**Protein abundance in Saccharomyces cerevisiae grown on ethanol through a synchronized cell cycle (rows 1–280 of 2806)**

Budding yeast (strain CEN.PK113-7D lacking BAR1) was grown in minimal medium with ethanol as the only carbon source, synchronized by cell-cycle arrest and release, and sampled across G1, S and G2/M. All time points are pooled here. On ethanol, yeast must respire: it oxidizes ethanol to acetyl-CoA, runs the TCA and glyoxylate cycles in place of glycolysis, and makes sugars by gluconeogenesis.

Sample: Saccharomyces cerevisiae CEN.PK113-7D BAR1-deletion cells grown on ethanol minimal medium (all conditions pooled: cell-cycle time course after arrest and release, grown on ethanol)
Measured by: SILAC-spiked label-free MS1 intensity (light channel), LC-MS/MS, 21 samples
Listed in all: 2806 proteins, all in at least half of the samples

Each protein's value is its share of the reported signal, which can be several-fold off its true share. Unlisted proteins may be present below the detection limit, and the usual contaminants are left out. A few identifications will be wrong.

Isocitrate lyase (ICL1): 2.3%; Elongation factor 1-alpha (TEF1): 2.1%; Magnesium-activated aldehyde dehydrogenase, cytosolic (ALD6): 1.7%; 5-methyltetrahydropteroyltriglutamate--homocysteine methyltransferase (MET6): 1.6%; Malate synthase 1 (MLS1): 1.3%; Aconitate hydratase, mitochondrial (ACO1): 1.2%; Glyceraldehyde-3-phosphate dehydrogenase 3 (TDH3): 1.1%; Potassium-activated aldehyde dehydrogenase, mitochondrial (ALD4): 1.1%; Heat shock protein SSA2 (SSA2): 1.1%.
Phosphoenolpyruvate carboxykinase (ATP) (PCK1): 1.1%; Serine hydroxymethyltransferase, cytosolic (SHM2): 0.99%; ATP synthase subunit alpha, mitochondrial (ATP1): 0.97%; Alcohol dehydrogenase 2 (ADH2): 0.94%; ATP synthase subunit beta, mitochondrial (ATP2): 0.94%; Citrate synthase, mitochondrial (CIT1): 0.94%; Acetyl-CoA hydrolase (ACH1): 0.92%; ATP-dependent molecular chaperone HSC82 (HSC82): 0.84%; Large ribosomal subunit protein uL3 (RPL3): 0.8%.
Enolase 2 (ENO2): 0.75%; Fructose-bisphosphate aldolase (FBA1): 0.69%; Phosphoglycerate kinase (PGK1): 0.66%; Non-selective voltage-gated ion channel 1 (POR1): 0.63%; Acetyl-coenzyme A synthetase 1 (ACS1): 0.63%; Ketol-acid reductoisomerase, mitochondrial (ILV5): 0.62%; Import motor subunit, mitochondrial (SSC1): 0.59%; Small ribosomal subunit protein eS4B (RPS4B/RPS4A): 0.58%; Elongation factor 2 (EFT1): 0.58%.
Homocysteine/cysteine synthase (MET17): 0.57%; Ribosome-associated molecular chaperone SSB1 (SSB1): 0.57%; Heat shock protein 60, mitochondrial (HSP60): 0.55%; Cytochrome b-c1 complex subunit 2, mitochondrial (QCR2): 0.52%; Large ribosomal subunit protein uL2B (RPL2B/RPL2A): 0.52%; Probable 2-methylcitrate dehydratase (PDH1): 0.48%; Elongation factor 3A (YEF3): 0.48%; Large ribosomal subunit protein eL8B (RPL8B): 0.47%; Small ribosomal subunit protein eS6B (RPS6B/RPS6A): 0.45%.
Acetyl-coenzyme A synthetase 2 (ACS2): 0.43%; S-adenosylmethionine synthase 2 (SAM2): 0.43%; Alcohol dehydrogenase 1 (ADH1): 0.42%; Small ribosomal subunit protein uS13B (RPS18B/RPS18A): 0.41%; Succinate dehydrogenase [ubiquinone] flavoprotein subunit, mitochondrial (SDH1): 0.4%; Inorganic pyrophosphatase (IPP1): 0.39%; Small ribosomal subunit protein uS4B (RPS9B): 0.39%; Large ribosomal subunit protein uL24B (RPL26B): 0.39%; Heat shock protein homolog SSE1 (SSE1): 0.39%.
Isocitrate dehydrogenase [NAD] subunit 1, mitochondrial (IDH1): 0.38%; Small ribosomal subunit protein eS1B (RPS1B): 0.38%; Large ribosomal subunit protein uL16 (RPL10): 0.37%; Pyruvate decarboxylase isozyme 1 (PDC1): 0.36%; ADP,ATP carrier protein 2 (PET9): 0.35%; Large ribosomal subunit protein eL27A (RPL27A/RPL27B): 0.35%; Pyruvate carboxylase 1 (PYC1): 0.35%; Small ribosomal subunit protein eS17B (RPS17B/RPS17A): 0.34%; Large ribosomal subunit protein uL30A (RPL7A): 0.34%.
Large ribosomal subunit protein eL19 (RPL19B/RPL19A): 0.34%; Peptidyl-prolyl cis-trans isomerase (CPR1): 0.34%; Small ribosomal subunit protein uS5 (RPS2): 0.34%; Large ribosomal subunit protein uL22A (RPL17A): 0.33%; Eukaryotic translation initiation factor 5A-1 (HYP2): 0.33%; Large ribosomal subunit protein eL15A (RPL15A): 0.33%; Large ribosomal subunit protein uL4A (RPL4A): 0.33%; Phosphoglycerate mutase 1 (GPM1): 0.32%; Actin (ACT1): 0.32%.
Fumarate hydratase, mitochondrial (FUM1): 0.32%; Triosephosphate isomerase (TPI1): 0.32%; Cytochrome b-c1 complex subunit 1, mitochondrial (COR1): 0.31%; Small ribosomal subunit protein RACK1 (ASC1): 0.31%; Small ribosomal subunit protein uS8B (RPS22B/RPS22A): 0.31%; Small ribosomal subunit protein eS8B (RPS8B/RPS8A): 0.3%; Large ribosomal subunit protein uL6A (RPL9A): 0.3%; Dihydrolipoyl dehydrogenase, mitochondrial (LPD1): 0.3%; Carbamoyl phosphate synthase arginine-specific large chain (CPA2): 0.29%.
Adenosylhomocysteinase (SAH1): 0.29%; Large ribosomal subunit protein eL32 (RPL32): 0.29%; Acetyl-CoA carboxylase (ACC1): 0.29%; Protein BMH1 (BMH1): 0.29%; Isocitrate dehydrogenase [NADP] cytoplasmic (IDP2): 0.29%; Small ribosomal subunit protein uS17B (RPS11B/RPS11A): 0.29%; Bifunctional purine biosynthesis protein ADE17 (ADE17): 0.29%; Alcohol dehydrogenase 3, mitochondrial (ADH3): 0.28%; Heat shock protein SSA1 (SSA1): 0.28%.
Large ribosomal subunit protein uL10 (RPP0): 0.28%; Malate dehydrogenase, cytoplasmic (MDH2): 0.28%; Small ribosomal subunit protein eS7A (RPS7A): 0.28%; Fatty acid synthase subunit alpha (FAS2): 0.28%; Small ribosomal subunit protein uS9B (RPS16B/RPS16A): 0.27%; Small ribosomal subunit protein eS24B (RPS24B/RPS24A): 0.27%; Large ribosomal subunit protein eL6B (RPL6B): 0.27%; Large ribosomal subunit protein eL14A (RPL14A): 0.27%; Polyadenylate-binding protein, cytoplasmic and nuclear (PAB1): 0.27%.
Asparagine--tRNA ligase, cytoplasmic (DED81): 0.26%; Isocitrate dehydrogenase [NAD] subunit 2, mitochondrial (IDH2): 0.26%; Large ribosomal subunit protein eL24B (RPL24B): 0.26%; ATP synthase subunit 5, mitochondrial (ATP5): 0.26%; Carnitine O-acetyltransferase, mitochondrial (CAT2): 0.26%; Large ribosomal subunit protein eL21A (RPL21A): 0.25%; Large ribosomal subunit protein eL13A (RPL13A): 0.25%; Mitochondrial outer membrane protein OM45 (OM45): 0.25%; Large ribosomal subunit protein uL5B (RPL11B/RPL11A): 0.25%.
Plasma membrane ATPase 1 (PMA1/PMA2): 0.25%; Large ribosomal subunit protein eL20B (RPL20B/RPL20A): 0.25%; Large ribosomal subunit protein eL33B (RPL33B): 0.25%; Flavohemoprotein (YHB1): 0.24%; 2-oxoglutarate dehydrogenase, mitochondrial (KGD1): 0.24%; Small ribosomal subunit protein eS12 (RPS12): 0.23%; Small ribosomal subunit protein uS11A (RPS14A): 0.23%; Succinate/fumarate mitochondrial transporter (SFC1): 0.23%; Transposon Ty1-PR1 Gag-Pol polyprotein (TY1B-PR1/TY1B-A): 0.23%.
Aspartate aminotransferase, cytoplasmic (AAT2): 0.23%; Small ribosomal subunit protein uS10 (RPS20): 0.22%; Small ribosomal subunit protein uS3 (RPS3): 0.22%; Sphingolipid long chain base-responsive protein PIL1 (PIL1): 0.22%; Pyruvate kinase 1 (CDC19): 0.22%; Large ribosomal subunit protein uL23 (RPL25): 0.22%; Large ribosomal subunit protein uL29B (RPL35B/RPL35A): 0.22%; Mitochondrial phosphate carrier protein (MIR1): 0.22%; Small ribosomal subunit protein uS7 (RPS5): 0.21%.
Large ribosomal subunit protein uL11B (RPL12B/RPL12A): 0.21%; Suppressor protein STM1 (STM1): 0.21%; Fatty acid synthase subunit beta (FAS1): 0.21%; NADH-cytochrome b5 reductase 2 (MCR1): 0.21%; Heat shock protein STI1 (STI1): 0.21%; Large ribosomal subunit protein uL18 (RPL5): 0.2%; Homoserine dehydrogenase (HOM6): 0.2%; Homocitrate synthase, cytosolic isozyme (LYS20): 0.2%; V-type proton ATPase catalytic subunit A (VMA1): 0.2%.
Small ribosomal subunit protein eS19A (RPS19A): 0.2%; Argininosuccinate synthase (ARG1): 0.2%; Adenylate kinase (ADK1): 0.2%; Malate dehydrogenase, mitochondrial (MDH1): 0.2%; ATP-dependent RNA helicase eIF4A (TIF1): 0.19%; Sulfite reductase [NADPH] subunit beta (MET5): 0.19%; C-1-tetrahydrofolate synthase, cytoplasmic (ADE3): 0.19%; Saccharopine dehydrogenase [NADP(+), L-glutamate-forming] (LYS9): 0.19%; Superoxide dismutase [Cu-Zn] (SOD1): 0.19%.
Small ribosomal subunit protein eS27B (RPS27B/RPS27A): 0.19%; Histidine biosynthesis trifunctional protein (HIS4): 0.19%; Small ribosomal subunit protein uS12B (RPS23B/RPS23A): 0.19%; ATP synthase subunit gamma, mitochondrial (ATP3): 0.18%; Small ribosomal subunit protein eS25B (RPS25B): 0.18%; NADP-specific glutamate dehydrogenase 1 (GDH1): 0.18%; Large ribosomal subunit protein eL36B (RPL36B): 0.18%; Glycerol-3-phosphate dehydrogenase, mitochondrial (GUT2): 0.18%; Large ribosomal subunit protein eL31A (RPL31A): 0.18%.
Tryptophan synthase (TRP5): 0.17%; Large ribosomal subunit protein uL13B (RPL16B): 0.17%; Protein ZEO1 (ZEO1): 0.17%; Ubiquitin-ribosomal protein eS31 fusion protein (RPS31): 0.17%; Large ribosomal subunit protein uL15 (RPL28): 0.17%; 10 kDa heat shock protein, mitochondrial (HSP10): 0.17%; Carnitine O-acetyltransferase YAT2 (YAT2): 0.17%; Glutamate--tRNA ligase, cytoplasmic (GUS1): 0.17%; Large ribosomal subunit protein uL13A (RPL16A): 0.16%.
Heat shock protein 104 (HSP104): 0.16%; Acetolactate synthase catalytic subunit, mitochondrial (ILV2): 0.16%; Adenylosuccinate lyase (ADE13): 0.16%; ATP synthase subunit d, mitochondrial (ATP7): 0.16%; Adenylosuccinate synthetase (ADE12): 0.16%; Hydroxymethylglutaryl-CoA synthase (ERG13): 0.16%; Elongation factor Tu, mitochondrial (TUF1): 0.16%; 3-isopropylmalate dehydratase (LEU1): 0.16%; ATP synthase subunit 4, mitochondrial (ATP4): 0.16%.
Translationally-controlled tumor protein homolog (TMA19): 0.16%; Elongation factor 1-gamma 2 (TEF4): 0.15%; D-2-hydroxyglutarate--pyruvate transhydrogenase DLD3 (DLD3): 0.15%; Elongation factor 1-beta (EFB1): 0.15%; Aspartate--tRNA ligase, cytoplasmic (DPS1): 0.15%; Citrate synthase, peroxisomal (CIT2): 0.15%; Multifunctional protein URA2 (URA2): 0.15%; Dihydroxy-acid dehydratase, mitochondrial (ILV3): 0.15%; Adenosine kinase (ADO1): 0.15%.
Protein ARG5,6, mitochondrial (ARG5,6): 0.15%; Histone H2B.1 (HTB1): 0.15%; Pyruvate dehydrogenase E1 component subunit alpha, mitochondrial (PDA1): 0.15%; Phosphoribosylaminoimidazole-succinocarboxamide synthase (ADE1): 0.15%; Isocitrate dehydrogenase [NADP], mitochondrial (IDP1): 0.15%; Protein disulfide-isomerase (PDI1): 0.15%; Transketolase 1 (TKL1): 0.15%; Succinate dehydrogenase [ubiquinone] iron-sulfur subunit, mitochondrial (SDH2): 0.14%; Cytochrome c isoform 1 (CYC1): 0.14%.
2-isopropylmalate synthase (LEU4): 0.14%; 12 kDa heat shock protein (HSP12): 0.14%; Nucleolar protein 56 (NOP56): 0.14%; ATP-dependent 6-phosphofructokinase subunit alpha (PFK1): 0.14%; Large ribosomal subunit protein uL14B (RPL23B/RPL23A): 0.14%; Cell division control protein 48 (CDC48): 0.14%; Large ribosomal subunit protein eL34A (RPL34A): 0.13%; Dihydrolipoyllysine-residue succinyltransferase component of 2-oxoglutarate dehydrogenase complex, mitochondrial (KGD2): 0.13%; Aspartate-semialdehyde dehydrogenase (HOM2): 0.13%.
Transcription elongation factor SPT5 (SPT5): 0.13%; Large ribosomal subunit protein uL1B (RPL1B/RPL1A): 0.13%; Glycerol-3-phosphate dehydrogenase [NAD(+)] 1 (GPD1): 0.13%; Succinate--CoA ligase [ADP-forming] subunit beta, mitochondrial (LSC2): 0.13%; Alanine--glyoxylate aminotransferase 1 (AGX1): 0.13%; Small ribosomal subunit protein uS15 (RPS13): 0.13%; Large ribosomal subunit protein eL38 (RPL38): 0.13%; ATP-dependent clpX-like chaperone, mitochondrial (MCX1): 0.13%; Peroxiredoxin TSA1 (TSA1): 0.12%.
Superoxide dismutase [Mn], mitochondrial (SOD2): 0.12%; ARS-binding factor 2, mitochondrial (ABF2): 0.12%; Obg-like ATPase 1 (OLA1): 0.12%; Heat shock protein 78, mitochondrial (HSP78): 0.12%; Transcriptional modulator WTM1 (WTM1): 0.12%; Sulfite reductase [NADPH] flavoprotein component (MET10): 0.12%; Alanine--tRNA ligase, mitochondrial (ALA1): 0.12%; 3-isopropylmalate dehydrogenase (LEU2): 0.12%; Lysine--tRNA ligase, cytoplasmic (KRS1): 0.12%.
Glycine--tRNA ligase 1, mitochondrial (GRS1): 0.12%; S-adenosylmethionine synthase 1 (SAM1): 0.12%; Putative mitochondrial carnitine O-acetyltransferase (YAT1): 0.11%; Glucose-6-phosphate isomerase (PGI1): 0.11%; Small ribosomal subunit protein uS19 (RPS15): 0.11%; Clustered mitochondria protein 1 (CLU1): 0.11%; Protein SCP160 (SCP160): 0.11%; Nascent polypeptide-associated complex subunit beta-1 (EGD1): 0.11%; Mitochondrial carnitine carrier (CRC1): 0.11%.
Aminomethyltransferase, mitochondrial (GCV1): 0.11%; Small ribosomal subunit protein eS10B (RPS10B): 0.11%; Small glutamine-rich tetratricopeptide repeat-containing protein 2 (SGT2): 0.11%; Farnesyl pyrophosphate synthase (ERG20): 0.11%; Phosphoserine aminotransferase (SER1): 0.11%; Asparagine synthetase [glutamine-hydrolyzing] 1 (ASN1): 0.11%; Cystathionine gamma-lyase (CYS3): 0.11%; Homoisocitrate dehydrogenase, mitochondrial (LYS12): 0.1%; Phosphoribosylaminoimidazole carboxylase (ADE2): 0.1%.
Transaldolase (TAL1): 0.1%; Glucokinase-1 (GLK1): 0.1%; Cystathionine beta-synthase (CYS4): 0.1%; Cytochrome c oxidase subunit 6, mitochondrial (COX6): 0.1%; Aromatic/aminoadipate aminotransferase 1 (ARO8): 0.1%; Large ribosomal subunit protein P2A (RPP2A): 0.1%; Endoplasmic reticulum chaperone BiP (KAR2): 0.1%; Leucine--tRNA ligase, cytoplasmic (CDC60): 0.098%; Large ribosomal subunit protein eL18B (RPL18B/RPL18A): 0.097%.
Sphingolipid long chain base-responsive protein LSP1 (LSP1): 0.097%; Ribosome-associated complex subunit SSZ1 (SSZ1): 0.097%; Pentafunctional AROM polypeptide (ARO1): 0.097%; Inositol-3-phosphate synthase (INO1): 0.096%; Arginine biosynthesis bifunctional protein ArgJ, mitochondrial (ARG7): 0.096%; Large ribosomal subunit protein eL30 (RPL30): 0.096%; Phospho-2-dehydro-3-deoxyheptonate aldolase, tyrosine-inhibited (ARO4): 0.094%; External NADH-ubiquinone oxidoreductase 1, mitochondrial (NDE1): 0.094%; Nuclear segregation protein BFR1 (BFR1): 0.094%.
Large ribosomal subunit protein P2B (RPP2B): 0.093%; Succinate--CoA ligase [ADP-forming] subunit alpha, mitochondrial (LSC1): 0.093%; Adenylyl-sulfate kinase (MET14): 0.092%; Sterol 24-C-methyltransferase ERG6 (ERG6): 0.092%; Small ribosomal subunit protein eS26A (RPS26A): 0.092%; Aminopeptidase 2, mitochondrial (APE2): 0.091%; Ubiquitin-activating enzyme E1 1 (UBA1): 0.09%; NADP-dependent 3-hydroxy acid dehydrogenase (YMR226C): 0.09%; Mitochondrial 2-methylisocitrate lyase ICL2 (ICL2): 0.09%.
Eukaryotic translation initiation factor 3 subunit A (RPG1): 0.089%; Pyruvate dehydrogenase E1 component subunit beta, mitochondrial (PDB1): 0.089%; Ribose-5-phosphate isomerase (RKI1): 0.089%; Histone H4 (HHF1): 0.088%; Ribonucleoside-diphosphate reductase small chain 2 (RNR4): 0.088%; GTP-binding nuclear protein GSP1/CNR1 (GSP1): 0.088%; ATP synthase subunit g, mitochondrial (ATP20): 0.088%; Phosphoribosylformylglycinamidine synthase (ADE6): 0.088%; ATP-dependent 6-phosphofructokinase subunit beta (PFK2): 0.088%.
Large ribosomal subunit protein eL6A (RPL6A): 0.087%; Bifunctional purine biosynthetic protein ADE5,7 (ADE57): 0.087%; Mitochondrial protein import protein MAS5 (YDJ1): 0.087%; Fructose-1,6-bisphosphatase (FBP1): 0.087%; 6-phosphogluconate dehydrogenase, decarboxylating 1 (GND1): 0.086%; Large ribosomal subunit protein eL43B (RPL43B/RPL43A): 0.085%; Small ribosomal subunit protein eS28A (RPS28A): 0.083%; Enolase 1 (ENO1): 0.082%; Zuotin (ZUO1): 0.082%.
Dihydrolipoyllysine-residue acetyltransferase component of pyruvate dehydrogenase complex, mitochondrial (LAT1): 0.081%; Small ribosomal subunit protein eS30B (RPS30B/RPS30A): 0.081%; Argininosuccinate lyase (ARG4): 0.081%; Protein BMH2 (BMH2): 0.08%; Glycerol-1-phosphate phosphohydrolase 1 (GPP1): 0.08%; FK506-binding protein 1 (FPR1): 0.08%; Cofilin (COF1): 0.079%; Multiprotein-bridging factor 1 (MBF1): 0.079%; Peptidyl-prolyl cis-trans isomerase C, mitochondrial (CPR3): 0.079%.
Aspartokinase (HOM3): 0.078%.

The glyoxylate cycle enzymes isocitrate lyase ICL1 and malate synthase MLS1 sit at the top, alongside gluconeogenic PEP carboxykinase PCK1. The ethanol-oxidizing route is also prominent, with ADH2, the aldehyde dehydrogenases ALD6 and ALD4, and acetyl-CoA synthetase ACS1. Mitochondrial TCA enzymes (ACO1, CIT1, IDH1, SDH1) and ATP synthase subunits rank high, which fits respiratory growth. Values are each protein's share of total measured intensity, not absolute amounts.